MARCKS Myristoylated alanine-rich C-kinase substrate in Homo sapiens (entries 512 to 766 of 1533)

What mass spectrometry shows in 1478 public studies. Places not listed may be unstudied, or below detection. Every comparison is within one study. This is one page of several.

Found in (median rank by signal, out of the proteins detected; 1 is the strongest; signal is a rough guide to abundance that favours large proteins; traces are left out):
- RPMI-8226 cells  #1200 of 6200 (2 studies, 860 to 1500)
- valve interstitial cells  #1300 of 7600 (1 study)
- ovarian clear cell carcinoma cells  #1200 of 6100 (1 study)
- pancreas  #770 of 2600 (5 studies, 440 to 980)
- gingiva  #570 of 1400 (1 study)
- esophagus  #890 of 3400 (5 studies, 670 to 1400)
- visceral adipose tissue  #730 of 2300 (3 studies, 690 to 800)
- vestibular schwannoma  #350 of 530 (1 study)
- distal colon  #610 of 1600 (1 study)
- breast tumor  #930 of 3700 (6 studies, 160 to 2100)
- cerebrospinal fluid  #490 of 1000 (15 studies, middle half 370 to 640)
- OCI-AML2 cells  #1100 of 5200 (2 studies, 1100 to 1200)
- prostate cancer cells  #1300 of 7100 (3 studies, 970 to 1400)
- KM12C cells  #1300 of 6800 (1 study)
- limbal epithelial stem cells  #1000 of 4100 (1 study)
- KG-1a cells  #1200 of 6000 (1 study)
- bile duct  #1100 of 4600 (1 study)
- IMR-90 cells  #1400 of 7500 (1 study)
- interventricular septum  #1200 of 5400 (1 study)
- A673 cells  #1200 of 5900 (2 studies, 640 to 1800)
- CaOV3 cells  #1100 of 5000 (1 study)
- A549 cells (Homo sapiens with Influenza A virus)  #1500 of 8600 (3 studies, 1300 to 1500)
- HFE145 cells  #790 of 2400 (1 study)
- PSN1 cells  #1500 of 8900 (1 study)
- ocular surface  #640 of 1600 (1 study)
- temporal cortex  #1100 of 4800 (2 studies, 410 to 1800)
- inner limiting membrane  #420 of 670 (1 study)
- jejunal mucosa  #1300 of 6400 (1 study)
- liver spheroids  #1300 of 5900 (1 study)
- A549-ACE2 cells  #1200 of 5700 (3 studies, 430 to 2200)
- seminal vesicle  #710 of 1800 (1 study)
- urothelial tumoroids  #1000 of 3800 (1 study)
- DAOY cells  #1300 of 5900 (2 studies, 390 to 2200)
- SW1463 cells  #1600 of 8600 (1 study)
- NCM460 cells  #620 of 1300 (1 study)
- subcutaneous adipose tissue  #810 of 2200 (3 studies, 700 to 830)
- middle temporal gyrus  #970 of 3200 (1 study)
- NCI-H292 cells  #770 of 2000 (1 study)
- gingival crevicular fluid (Homo sapiens with microbial community)  #850 of 2500 (1 study)
- carotid atherosclerotic plaque  #940 of 3000 (2 studies, 480 to 1400)
- PANC-1 cells  #1300 of 5900 (7 studies, 630 to 1700)
- PL45 cells  #860 of 2500 (1 study)
- HFFF2 cells (Homo sapiens with Human betaherpesvirus 5)  #1400 of 6800 (1 study)
- skeletal muscle myotubes  #1000 of 3400 (2 studies, 510 to 1500)
- RT-112 cells  #880 of 2600 (2 studies, 670 to 1100)
- NT2-D1 cells  #1200 of 4800 (1 study)
- AMO-1 cells  #1100 of 3900 (2 studies, 600 to 1600)
- THP-1 macrophages  #1200 of 4800 (8 studies, middle half 790 to 1500)
- bone marrow plasma cells  #1200 of 4900 (2 studies, 520 to 1900)
- 143B cells  #1200 of 4500 (1 study)
- thyroid gland  #1100 of 4000 (3 studies, 790 to 1200)
- Capan-2 cells  #870 of 2400 (3 studies, 480 to 950)
- U1 cells (Homo sapiens with Human immunodeficiency virus 1)  #1400 of 6400 (1 study)
- retina  #1100 of 4100 (2 studies, 200 to 2100)
- outer annulus fibrosus  #690 of 1500 (1 study)
- low-grade serous ovarian carcinoma cell lines  #1300 of 5500 (1 study)
- epidermis  #840 of 2200 (2 studies, 480 to 1200)
- lung tumor  #1200 of 4700 (5 studies, 540 to 2300)
- monocyte-derived dendritic cells  #820 of 2100 (1 study)
- pancreatic tumor epithelium  #1000 of 3200 (1 study)
- placental villi (Homo sapiens with Zika virus)  #1000 of 3200 (1 study)
- A375R cells  #1400 of 5600 (1 study)
- retinal pigment epithelium  #1500 of 7100 (1 study)
- sputum  #780 of 1800 (3 studies, 600 to 1300)
- AGS cells  #1300 of 5300 (3 studies, 720 to 1700)
- SKOV3-IP1 cells  #1500 of 6300 (1 study)
- lung adenocarcinoma cells  #1600 of 7100 (2 studies, 1500 to 1700)
- melanoma  #1600 of 7300 (3 studies, 1000 to 2100)
- PANC-1 and stellate cell co-culture  #870 of 2200 (1 study)
- thrombus  #900 of 2300 (1 study)
- cultured cancer cells  #1700 of 8300 (1 study)
- ovarian carcinoma  #1200 of 4400 (1 study)
- A375 cells  #1400 of 5800 (13 studies, middle half 980 to 1900)
- PLB-985 cells  #1400 of 5900 (1 study)
- craniopharyngioma  #1100 of 3600 (1 study)
- SK-OV-3 cells  #1200 of 3900 (5 studies, 400 to 2200)
- nasal mucosa  #940 of 2400 (2 studies, 590 to 1300)
- placenta  #870 of 2100 (2 studies, 380 to 1400)
- T-ALL cells  #1700 of 7500 (1 study)
- pheochromocytoma cells  #1200 of 3600 (1 study)
- RC-K8 cells  #1700 of 7800 (1 study)
- endothelial cells  #1300 of 4300 (1 study)
- LN-229 cells  #870 of 2000 (2 studies, 480 to 1300)
- RKO cells  #1700 of 7100 (4 studies, 830 to 2000)
- liver  #1400 of 4700 (16 studies, middle half 1200 to 2100)
- OCI-AML3 cells  #1300 of 4300 (3 studies, 1200 to 1400)
- terminal ileum  #780 of 1500 (1 study)
- A549-ACE2 cells (Homo sapiens with Severe acute respiratory syndrome coronavirus 2)  #1500 of 5700 (3 studies, 460 to 1900)
- PeTa cells  #1200 of 3700 (1 study)
- urine  #960 of 2200 (5 studies, 390 to 1600)
- SF188 cells  #1100 of 2800 (1 study)
- MM6 cells  #1600 of 5900 (1 study)
- colon cancer cells  #1600 of 6100 (1 study)
- coronary artery endothelial cells  #1400 of 4700 (3 studies, 740 to 1500)
- MelJuSo cells  #1400 of 5000 (2 studies, 680 to 2200)
- HCT116 cells  #1400 of 4900 (32 studies, middle half 1000 to 1700)
- Hs 578T cells  #1500 of 5600 (2 studies, 300 to 2800)
- temporal artery  #1300 of 4200 (1 study)
- MEG-01 cells  #1800 of 7300 (2 studies, 380 to 3200)
- intestine  #1000 of 2400 (2 studies, 770 to 1300)
- infrarenal aorta  #1000 of 2300 (1 study)
- NCI-H660 cells  #2000 of 9500 (1 study)
- SNU-475 cells  #680 of 1000 (1 study)
- ME-1 cells  #1600 of 5800 (1 study)
- H9 embryonic stem cells  #1400 of 4600 (1 study)
- THP-1 cells  #1500 of 5100 (15 studies, middle half 1200 to 2100)
- WPMY-1 cells  #1200 of 3100 (1 study)
- MCF7 cells  #1400 of 4300 (19 studies, middle half 980 to 1700)
- adipose tissue mast cells  #1200 of 3000 (1 study)
- rectal cancer  #1400 of 4000 (1 study)
- UPMD2 cells  #1200 of 3200 (1 study)
- WaGa cells (Homo sapiens with Merkel cell polyomavirus)  #1400 of 4200 (1 study)
- right atrium  #1600 of 5200 (2 studies, 1500 to 1600)
- follicular fluid  #680 of 980 (1 study)
- jejunal enterocytes  #1700 of 6200 (1 study)
- WI-38 cells  #1100 of 2500 (1 study)
- small airway  #1100 of 2600 (1 study)
- differentiated SH-SY5Y cells  #800 of 1300 (1 study)
- testis  #1400 of 3900 (2 studies, 870 to 1900)
- A549 cells (Homo sapiens with Human adenovirus C serotype 5)  #1700 of 5600 (1 study)
- EOL-1 cells  #1700 of 5900 (1 study)
- MKN cells  #1000 of 2200 (1 study)
- A549 cells (Homo sapiens with Simian adenovirus Y25 with Severe acute respiratory syndrome coronavirus 2)  #1800 of 6400 (1 study)
- sensorimotor cortex  #1300 of 3200 (1 study)
- NCI-H1650 cells  #1300 of 3300 (1 study)
- SW480 cells  #1900 of 6900 (7 studies, 1600 to 3200)
- SET-2 cells  #1800 of 5900 (1 study)
- mural thrombus  #970 of 1700 (1 study)
- OVSAHO cells  #1600 of 5000 (1 study)
- THP-1 macrophages (Homo sapiens with Vaccinia virus)  #2000 of 7200 (1 study)
- MKL-1 cells (Homo sapiens with Merkel cell polyomavirus)  #1500 of 3900 (1 study)
- left ventricle  #1700 of 5000 (5 studies, 1100 to 2000)
- fibroblasts (Homo sapiens with Human betaherpesvirus 5)  #2000 of 6900 (1 study)
- VM-Cub-1 cells  #1200 of 2400 (1 study)
- SW1710 cells  #1200 of 2500 (1 study)
- appendix  #1100 of 2000 (1 study)
- skin mast cells  #1300 of 2900 (1 study)
- nasal epithelium ALI culture (Homo sapiens with Severe acute respiratory syndrome coronavirus 2)  #1600 of 4300 (1 study)
- tumor-associated macrophages  #1700 of 4700 (2 studies, 730 to 2600)
- anus  #1200 of 2600 (1 study)
- OCI cells  #1300 of 2900 (1 study)
- kidney  #1300 of 2700 (6 studies, 600 to 2100)
- UT-7 cells  #1900 of 5900 (1 study)
- nasal epithelium ALI culture  #1600 of 4300 (1 study)
- gastric tumor tissue immune cells  #1000 of 1600 (1 study)
- decidua  #1100 of 1900 (1 study)
- dentate gyrus  #1800 of 4900 (1 study)
- adrenal gland  #2000 of 6300 (3 studies, 1200 to 3100)
- pancreatic ductal adenocarcinoma xenograft (Homo sapiens with Mus musculus)  #1400 of 2800 (1 study)
- HSC-6 cells  #1500 of 3200 (1 study)
- drain fluid  #990 of 1500 (1 study)
- air-liquid interface bronchial epithelial cultures (Homo sapiens with Rhinovirus C)  #1100 of 1900 (1 study)
- left atrial appendage  #1200 of 2200 (1 study)
- cervical squamous cell carcinoma cells  #2100 of 6300 (1 study)
- HK-2 cells  #1800 of 4600 (2 studies, 560 to 3000)
- intermediate monocytes  #1700 of 4100 (1 study)
- BT-474 cells  #2000 of 5800 (4 studies, 450 to 3200)
- HT-1080 cells  #2500 of 8900 (1 study)
- QBI-293 cells  #2200 of 7000 (1 study)
- LNCaP cells  #1900 of 5000 (8 studies, middle half 980 to 3100)
- OMM2.5 cells  #1500 of 3400 (1 study)
- UMRC-2 cells  #1300 of 2400 (1 study)
- occipital artery  #1700 of 4200 (1 study)
- SW480 and SW620 cells  #1600 of 3700 (1 study)
- pericytes (Homo sapiens with Severe acute respiratory syndrome coronavirus 2)  #2200 of 6500 (1 study)
- carotid artery  #1300 of 2200 (1 study)
- sperm  #1900 of 5000 (3 studies, 600 to 5400)
- tear fluid  #1500 of 3100 (4 studies, 1300 to 1600)
- heart left ventricle  #2200 of 6800 (2 studies, 1800 to 2700)
- K562 cells  #2300 of 6900 (8 studies, middle half 2000 to 3400)
- 2102Ep cells  #1600 of 3200 (1 study)
- iPSC-derived endothelial cells  #2300 of 6700 (1 study)
- cardiac organoids  #2000 of 5200 (2 studies, 1200 to 2800)
- left atrium  #2000 of 5300 (1 study)
- UM-UC-3 cells  #2000 of 5200 (1 study)
- CD34+ hematopoietic stem/progenitor cells  #2300 of 7000 (1 study)
- CHLA-266 cells  #1500 of 2700 (1 study)
- MIA PaCa-2 cells  #2000 of 4900 (5 studies, 760 to 4600)
- HUVEC-CS cells  #2200 of 5900 (1 study)
- monocytes (Homo sapiens with Zika virus)  #1500 of 2800 (1 study)
- kidney cortex  #2000 of 4600 (2 studies, 1200 to 2700)
- bone marrow mesenchymal stem cells  #2200 of 5500 (2 studies, 1000 to 3300)
- pericytes (Homo sapiens with Human immunodeficiency virus 1 with Severe acute respiratory syndrome coronavirus 2)  #2400 of 6500 (1 study)
- dental plaque (microbial community with Homo sapiens)  #1500 of 2500 (1 study)
- SUP-T1 cells  #1500 of 2700 (2 studies, 940 to 2100)
- Purkinje cells  #1700 of 3400 (1 study)
- thymus  #1600 of 3100 (1 study)
- hepatocyte spheroids  #1700 of 3100 (2 studies, 1500 to 1900)
- VL-17A cells  #2300 of 6100 (1 study)
- Merkel cell carcinoma xenograft tumor (Homo sapiens with Mus musculus)  #3100 of 11000 (1 study)
- diffuse intrinsic pontine glioma cells  #1700 of 3300 (1 study)
- germinal vesicle oocytes  #2400 of 6000 (1 study)
- osteoblasts  #2600 of 7100 (1 study)
- THP-1 cells (Homo sapiens with Semliki Forest virus)  #2200 of 4900 (1 study)
- MFM223 and MDA-MB-231 cells  #2600 of 6900 (1 study)
- skeletal muscle  #1700 of 3200 (5 studies, 590 to 2500)
- H4 cells  #2200 of 5100 (1 study)
- TIG-3 cells  #2600 of 6700 (1 study)
- RD cells (Homo sapiens with Enterovirus A71)  #1600 of 2600 (1 study)
- HBLAK cells  #1600 of 2400 (1 study)
- heart  #1900 of 3600 (4 studies, 230 to 2800)
- teratoma  #1900 of 3400 (1 study)
- endometrium  #2000 of 4000 (1 study)
- thyroid  #1500 of 2200 (1 study)
- skin organoid epidermis  #2800 of 7100 (1 study)
- HepaRG cells  #1600 of 2400 (1 study)
- mobilized peripheral blood CD34+ cells  #3000 of 8300 (1 study)
- KM12 cells  #2200 of 4300 (1 study)
- RMG-1 cells  #1700 of 2500 (1 study)
- HCT-15 cells  #2600 of 5900 (2 studies, 1600 to 3600)
- CHME3 cells  #2100 of 3800 (1 study)
- skeletal muscle fibers  #1900 of 3200 (1 study)
- thoracic aorta  #2800 of 6800 (1 study)
- LS180 cells  #3600 of 11000 (1 study)
- pericytes  #2800 of 6500 (1 study)
- SKM-1 cells  #2700 of 6000 (1 study)
- PEER cells  #2100 of 3400 (1 study)
- LP-1 cells  #3300 of 8100 (1 study)
- 92-1 cells  #2000 of 2900 (1 study)
- HepAD38 cells  #2400 of 4400 (1 study)
- cancer cell lines  #3000 of 6600 (1 study)
- UPMM3 cells  #2100 of 3200 (1 study)
- MDA-MB-231-LM2 cells  #2800 of 5600 (1 study)
- JJN-3 cells  #3500 of 8400 (1 study)
- cancer-associated fibroblasts  #3200 of 6700 (2 studies, 2100 to 4400)
- LS174T cells  #2300 of 3500 (1 study)
- right atrial appendage  #2500 of 3900 (1 study)
- Ewing sarcoma cells  #3500 of 7300 (1 study)
- CD4+CCR6+ T cells  #3000 of 5000 (1 study)
- hepatocytes  #2800 of 4500 (1 study)
- H460 cells  #3400 of 6500 (1 study)
- cultured adipocytes  #3300 of 6000 (1 study)
- GP2d cells  #3400 of 6200 (1 study)
- leukemic stem/progenitor cells  #3800 of 7800 (1 study)
- soleus muscle  #2900 of 4700 (2 studies, 2400 to 3400)
- trophectoderm-like cells  #4000 of 8600 (1 study)
- kidney tubulointerstitium  #3600 of 6800 (1 study)
- NCI-H23 cells  #3200 of 5400 (2 studies, 1400 to 5100)
- CD4+ T cells  #4000 of 7700 (1 study)
- SNU-C5 cells  #4100 of 8000 (1 study)
- SNU-C5 cells (Homo sapiens with Escherichia coli)  #4400 of 9100 (1 study)
- patient-derived tumoroids  #3800 of 6600 (1 study)
- peripheral blood leukemia cells  #3600 of 5600 (1 study)
- ARPE-19 cells  #4500 of 8300 (1 study)
- prostate cancer organoids  #4200 of 7100 (1 study)
- lymphoma cell lines  #4800 of 9100 (1 study)
- PEO1 cells  #4000 of 6300 (1 study)
- peripheral blood AML blasts  #3800 of 5500 (1 study)
- 2-cell embryo  #4100 of 6100 (1 study)
- myocardium  #4100 of 6000 (1 study)
- OV231 cells  #4600 of 7200 (1 study)
- osteosarcoma cells  #4700 of 7100 (1 study)
- D283 Med cells  #5700 of 9600 (1 study)

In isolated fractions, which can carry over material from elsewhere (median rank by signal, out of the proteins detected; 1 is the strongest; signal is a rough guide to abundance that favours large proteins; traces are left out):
- hippocampus, RIPA buffer extract  #20 of 4200 (1 study)
- SH-SY5Y cells, plasma membrane  #23 of 4600 (1 study)